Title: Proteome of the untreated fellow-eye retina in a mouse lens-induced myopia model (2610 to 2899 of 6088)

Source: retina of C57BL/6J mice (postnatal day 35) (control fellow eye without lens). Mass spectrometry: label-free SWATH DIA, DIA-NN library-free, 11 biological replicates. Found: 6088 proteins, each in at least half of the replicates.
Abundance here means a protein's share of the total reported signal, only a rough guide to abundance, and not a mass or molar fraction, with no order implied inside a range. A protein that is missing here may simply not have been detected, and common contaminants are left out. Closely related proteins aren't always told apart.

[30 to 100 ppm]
Alpha-2-macroglobulin-P (A2m); ABC-type organic anion transporter ABCA8A (Abca8a); ABC-type organic anion transporter ABCA8B (Abca8b); Actin-binding LIM protein 1 (Ablim1); Active breakpoint cluster region-related protein (Abr); Disintegrin and metalloproteinase domain-containing protein 10 (Adam10); Adenylate cyclase type 2 (Adcy2); Activity-dependent neuroprotector homeobox protein (Adnp).
1-acyl-sn-glycerol-3-phosphate acyltransferase epsilon (Agpat5); Aldose reductase-related protein 2 (Akr1b8); Aminomethyltransferase, mitochondrial (Amt); Annexin A3 (Anxa3); AP-1 complex subunit sigma-2 (Ap1s2); Arfaptin-1 (Arfip1); Rho guanine nucleotide exchange factor 9 (Arhgef9); ADP-ribosylation factor-like protein 2 (Arl2).
Armadillo repeat-containing protein 1 (Armc1); Armadillo repeat-containing protein 8 (Armc8); Splicing regulator ARVCF (Arvcf); Ubiquitin-like modifier-activating enzyme ATG7 (Atg7); BPTF-associated chromatin complex component 1 (Bacc1); BAG family molecular chaperone regulator 5 (Bag5); B-cell receptor-associated protein 31 (Bcap31); Bridge-like lipid transfer protein family member 2 (Bltp2).
Polycomb complex protein BMI-1 (Bmi1); Vesicle transport protein SEC20 (Bnip1); Bisphosphoglycerate mutase (Bpgm); Ribosome biogenesis protein BRX1 homolog (Brix1); Bystin (Bysl); Calcium-binding protein 39-like (Cab39l); Calcium/calmodulin-dependent protein kinase type IV (Camk4); Caspase-3 (Casp3).
Caveolin-1 (Cav1); Coiled-coil domain-containing protein 12 (Ccdc12); Mitochondrial potassium channel (Ccdc51); Cyclin-dependent kinase 9 (Cdk9); Coiled-coil-helix-coiled-coil-helix domain-containing protein 7 (Chchd7); UMP-CMP kinase 2, mitochondrial (Cmpk2); Procollagen galactosyltransferase 1 (Colgalt1); Copine-1 (Cpne1).
Crooked neck-like protein 1 (Crnkl1); Peroxisomal carnitine O-octanoyltransferase (Crot); Casein kinase I isoform delta (Csnk1d); Cullin-2 (Cul2); Disheveled-associated activator of morphogenesis 1 (Daam1); ATP-dependent RNA helicase DDX39A (Ddx39a); Dehydrogenase/reductase SDR family member 13 (Dhrs13); ATP-dependent RNA helicase DHX8 (Dhx8).
DNA (cytosine-5)-methyltransferase 1 (Dnmt1); Deoxynucleotidyltransferase terminal-interacting protein 2 (Dnttip2); Cytoplasmic dynein 1 intermediate chain 1 (Dync1i1); Protein EFR3 homolog A (Efr3a); Epidermal growth factor receptor (Egfr); EH domain-containing protein 4 (Ehd4); Eukaryotic translation initiation factor 2A (Eif2a); Eukaryotic translation initiation factor 5B (Eif5b).
ELMO domain-containing protein 1 (Elmod1); ER membrane protein complex subunit 4 (Emc4); Emerin (Emd); Echinoderm microtubule-associated protein-like 3 (Eml3); Cytosolic endo-beta-N-acetylglucosaminidase (Engase); Epoxide hydrolase 1 (Ephx1); ELKS/Rab6-interacting/CAST family member 1 (Erc1); ERO1-like protein alpha (Ero1a).
Persulfide dioxygenase ETHE1, mitochondrial (Ethe1); Exonuclease 3'-5' domain-containing protein 2 (Exd2); Exosome complex component 10 (Exosc10); Exosome complex component RRP46 (Exosc5); Forkhead box protein K1 (Foxk1); FERM domain-containing protein 5 (Frmd5); Protein furry homolog (Fry); Fascin-2 (Fscn2).
Lysosomal alpha-glucosidase (Gaa); Galactose mutarotase (Galm); Glycine cleavage system H protein, mitochondrial (Gcsh); ARF GTPase-activating protein GIT1 (Git1); Gap junction delta-2 protein (Gjd2); Beta-galactosidase-1-like protein 2 (Glb1l2); Golgi phosphoprotein 3 (Golph3); Haloacid dehalogenase-like hydrolase domain-containing protein 3 (Hdhd3).
Probable E3 ubiquitin-protein ligase HERC4 (Herc4); Hyccin 2 (Hycc2); Isoamyl acetate-hydrolyzing esterase 1 homolog (Iah1); Immunoglobulin-binding protein 1 (Igbp1); 2-hydroxyacyl-CoA lyase 2 (Ilvbl); Integrator complex subunit 3 (Ints3); Integrator complex subunit 6 (Ints6); Importin-9 (Ipo9).
Protein jagunal homolog 1 (Jagn1); Voltage-gated potassium channel subunit beta-2 (Kcnab2); KH domain-containing, RNA-binding, signal transduction-associated protein 2 (Khdrbs2); Kinesin-like protein KIF16B (Kif16b); Kinesin-like protein KIF3A (Kif3a); KRR1 small subunit processome component homolog (Krr1); LIM domain-binding protein 1 (Ldb1); Lysophosphatidylcholine acyltransferase 2 (Lpcat2).
Mitogen-activated protein kinase kinase kinase kinase 4 (Map4k4); Mitogen-activated protein kinase 10 (Mapk10); Protein max (Max); Muscleblind-like protein 2 (Mbnl2); Mesoderm-specific transcript protein (Mest); Migration and invasion enhancer 1 (Mien1); S-methyl-5'-thioadenosine phosphorylase (Mtap); Mitochondrial fission regulator 1-like (Mtfr1l).
Monofunctional C1-tetrahydrofolate synthase, mitochondrial (Mthfd1l); Diphosphomevalonate decarboxylase (Mvd); Myoferlin (Myof); RNA cytidine acetyltransferase (Nat10); NADH dehydrogenase [ubiquinone] 1 alpha subcomplex subunit 3 (Ndufa3); NADH dehydrogenase [ubiquinone] 1 beta subcomplex subunit 8, mitochondrial (Ndufb8); NHL repeat-containing protein 2 (Nhlrc2); Deaminated glutathione amidase (Nit1).
Neuroligin-2 (Nlgn2); Nitric oxide synthase-interacting protein (Nosip); Nurim (Nrm); Cytosolic purine 5'-nucleotidase (Nt5c2); Diphosphoinositol polyphosphate phosphohydrolase 3-alpha (Nudt10/Nudt11); ADP-ribose pyrophosphatase, mitochondrial (Nudt9); Nuclear pore complex protein Nup54 (Nup54); Oxysterol-binding protein-related protein 2 (Osbpl2).
RNA polymerase II-associated factor 1 homolog (Paf1); Propionyl-CoA carboxylase alpha chain, mitochondrial (Pcca); [Pyruvate dehydrogenase (acetyl-transferring)] kinase isozyme 1, mitochondrial (Pdk1); Pescadillo homolog (Pes1); Phosphorylated adapter RNA export protein (Phax); GPI-anchor transamidase component PIGT (Pigt); Peptidyl-prolyl cis-trans isomerase NIMA-interacting 4 (Pin4); 1-phosphatidylinositol 4,5-bisphosphate phosphodiesterase eta-2 (Plch2).
GDP-fucose protein O-fucosyltransferase 1 (Pofut1); DNA polymerase beta (Polb); DNA polymerase delta catalytic subunit (Pold1); DNA-directed RNA polymerase II subunit RPB7 (Polr2g); Lysosomal thioesterase PPT2 (Ppt2); 5'-AMP-activated protein kinase subunit gamma-1 (Prkag1); Serine/threonine-protein kinase PRP4 homolog (Prp4k); Prosaposin (Psap).
Proteasome inhibitor PI31 subunit (Psmf1); Phosphatidylinositol 3,4,5-trisphosphate 3-phosphatase and dual-specificity protein phosphatase PTEN (Pten); Protein C19orf12 homolog (Q8WUR0); Ashwin (Q922M7); KH domain-containing RNA-binding protein QKI (Qki); Transcriptional regulator QRICH1 (Qrich1); Ras-related protein Rab-23 (Rab23); Ras-related protein Rab-24 (Rab24).
UV excision repair protein RAD23 homolog A (Rad23a); E3 SUMO-protein ligase RanBP2 (Ranbp2); Rap guanine nucleotide exchange factor 5 (Rapgef5); Rho-associated protein kinase 1 (Rock1); Rho-associated protein kinase 2 (Rock2); Nuclear receptor ROR-beta (Rorb); Replication protein A 32 kDa subunit (Rpa2); Ribosomal protein eL22-like 1 (Rpl22l1).
Ribosomal RNA processing protein 1 homolog B (Rrp1b); Arginine/serine-rich coiled-coil protein 2 (Rsrc2); Ras suppressor protein 1 (Rsu1); RUS family member 1 (Rusf1); Secretory carrier-associated membrane protein 3 (Scamp3); Sec1 family domain-containing protein 1 (Scfd1); Protein transport protein Sec24A (Sec24a); Serine hydrolase-like protein (Serhl).
Splicing factor 3B subunit 4 (Sf3b4); Small glutamine-rich tetratricopeptide repeat-containing protein beta (Sgtb); Paired amphipathic helix protein Sin3a (Sin3a); Electrogenic aspartate/glutamate antiporter SLC25A13, mitochondrial (Slc25a13); Mitochondrial outer membrane protein SLC25A46 (Slc25a46); Electroneutral sodium bicarbonate exchanger 1 (Slc4a8); STE20-like serine/threonine-protein kinase (Slk); Vacuolar-sorting protein SNF8 (Snf8).
VPS10 domain-containing receptor SorCS2 (Sorcs2); SRC kinase signaling inhibitor 1 (Srcin1); CST complex subunit STN1 (Stn1); Striatin-interacting protein 1 (Strip1); Striatin (Strn); Striatin-4 (Strn4); Surfeit locus protein 6 (Surf6); Histone-lysine N-methyltransferase SUV39H2 (Suv39h2).
Synergin gamma (Synrg); E3 ubiquitin-protein ligase synoviolin (Syvn1); Translational activator of cytochrome c oxidase 1 (Taco1); Phosphatidate cytidylyltransferase, mitochondrial (Tamm41); Protein TASOR 2 (Tasor2); TBC1 domain family member 24 (Tbc1d24); Testis-expressed protein 30 (Tex30); Tuftelin-interacting protein 11 (Tfip11).
Transducin-like enhancer protein 3 (Tle3); Serine/threonine-protein kinase tousled-like 2 (Tlk2); Meckelin (Tmem67); Transmembrane protein 9B (Tmem9b); Heat shock protein 75 kDa, mitochondrial (Trap1); Trafficking protein particle complex subunit 12 (Trappc12); Tetratricopeptide repeat protein 1 (Ttc1); Tetratricopeptide repeat protein 7B (Ttc7b).
UDP-N-acetylhexosamine pyrophosphorylase (Uap1); Ubiquitin-associated protein 2-like (Ubap2l); Ubiquitin domain-containing protein UBFD1 (Ubfd1); Ubiquinol-cytochrome c reductase complex assembly factor 2 (Uqcc2); Upstream stimulatory factor 2 (Usf2); Ubiquitin carboxyl-terminal hydrolase 47 (Usp47); Vacuolar ATPase assembly integral membrane protein Vma21 (Vma21); Vacuole membrane protein 1 (Vmp1).
Vacuolar protein sorting-associated protein 52 homolog (Vps52); Serine/threonine-protein kinase VRK3 (Vrk3); von Willebrand factor A domain-containing protein 5A (Vwa5a); WD repeat-containing protein 47 (Wdr47); Wolframin (Wfs1); X-ray repair cross-complementing protein 6 (Xrcc6); Xyloside xylosyltransferase 1 (Xxylt1); Protein YIF1B (Yif1b).
YTH domain-containing protein 1 (Ythdc1); Transcriptional repressor protein YY1 (Yy1); Zinc finger CCHC domain-containing protein 8 (Zcchc8); Zinc finger protein-like 1 (Zfpl1); Zinc finger protein 48 (Znf48); Zinc finger protein 516 (Znf516); Zinc finger protein 706 (Znf706).

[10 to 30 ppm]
E3 ubiquitin-protein ligase ARIH1 (Arih1); Asparagine synthetase [glutamine-hydrolyzing] (Asns); Bcl-2-like protein 1 (Bcl2l1); Vacuolar fusion protein CCZ1 homolog (Ccz1); Ubiquitin-conjugating enzyme E2 R1 (Cdc34); CCR4-NOT transcription complex subunit 3 (Cnot3); Contactin-associated protein 1 (Cntnap1); Cleavage and polyadenylation specificity factor subunit 1 (Cpsf1); Cleavage and polyadenylation specificity factor subunit 2 (Cpsf2).
Cytokine receptor-like factor 3 (Crlf3); Dolichyl-diphosphooligosaccharide--protein glycosyltransferase subunit DAD1 (Dad1); Lipoamide acyltransferase component of branched-chain alpha-keto acid dehydrogenase complex, mitochondrial (Dbt); Phospholipase DDHD1 (Ddhd1); DENN domain-containing protein 1A (Dennd1a); ATP-dependent RNA helicase DHX30 (Dhx30); DnaJ homolog subfamily B member 4 (Dnajb4); Pikachurin (Egflam); Elongator complex protein 2 (Elp2).
Ectonucleoside triphosphate diphosphohydrolase 2 (Entpd2); Protein FAM3C (Fam3c); FLYWCH family member 2 (Flywch2); Gamma-aminobutyric acid receptor-associated protein-like 2 (Gabarapl2); Cyclin-G-associated kinase (Gak); Elongation factor G, mitochondrial (Gfm1); Intracellular hyaluronan-binding protein 4 (Habp4); Intraflagellar transport protein 25 homolog (Ift25); Iron-sulfur cluster assembly 1 homolog, mitochondrial (Isca1).
ATP-sensitive inward rectifier potassium channel 10 (Kcnj10); Leucine-rich glioma-inactivated protein 1 (Lgi1); Melanoma-associated antigen D1 (Maged1); Dual specificity mitogen-activated protein kinase kinase 2 (Map2k2); Protein MIX23 (Mix23); Metastasis-associated protein MTA1 (Mta1); Microtubule cross-linking factor 3 (Mtcl3); Neogenin (Neo1); Neurofibromin (Nf1).
Nuclear transcription factor Y subunit beta (Nfyb); Nucleolar protein 4-like (Nol4l); U3 small nucleolar RNA-associated protein NOL7 (Nol7); Protein-L-isoaspartate O-methyltransferase domain-containing protein 1 (Pcmtd1); Programmed cell death protein 5 (Pdcd5); Histone lysine demethylase PHF8 (Phf8); Plexin-B1 (Plxnb1); Peptidyl-prolyl cis-trans isomerase-like 4 (Ppil4); Serine/threonine-protein phosphatase 2A 55 kDa regulatory subunit B delta isoform (Ppp2r2d).
Pre-mRNA-processing factor 39 (Prpf39); Protein PRRC2C (Prrc2c); Pregnancy zone protein (Pzp); Ras-related protein Rab-27B (Rab27b); Retinoblastoma-binding protein 5 (Rbbp5); Rho-related GTP-binding protein RhoG (Rhog); E3 ubiquitin-protein ligase RING2 (Rnf2); Regulatory-associated protein of mTOR (Rptor); Ribosomal L1 domain-containing protein 1 (Rsl1d1).
Scaffold attachment factor B2 (Safb2); Actin-histidine N-methyltransferase (Setd3); Sigma non-opioid intracellular receptor 1 (Sigmar1); Choline transporter-like protein 1 (Slc44a1); Essential MCU regulator, mitochondrial (Smdt1); Serine/arginine-rich splicing factor 9 (Srsf9); Cohesin subunit SA-1 (Stag1); Symplekin (Sympk); Serine/threonine-protein kinase TAO3 (Taok3).
Threonine--tRNA ligase 2, cytoplasmic (Tars3); TBC1 domain family member 17 (Tbc1d17); Transmembrane protein 126A (Tmem126a); Thioredoxin-like protein 4A (Txnl4a); E3 ubiquitin-protein ligase UBR5 (Ubr5); Ubiquitin carboxyl-terminal hydrolase 11 (Usp11); Vacuolar protein sorting-associated protein 16 homolog (Vps16); Vacuolar protein sorting-associated protein 53 homolog (Vps53); tRNA (34-2'-O)-methyltransferase regulator WDR6 (Wdr6).
X-ray repair cross-complementing protein 5 (Xrcc5); Zinc finger CCCH domain-containing protein 4 (Zc3h4); Zinc finger protein 41 (Zfp41).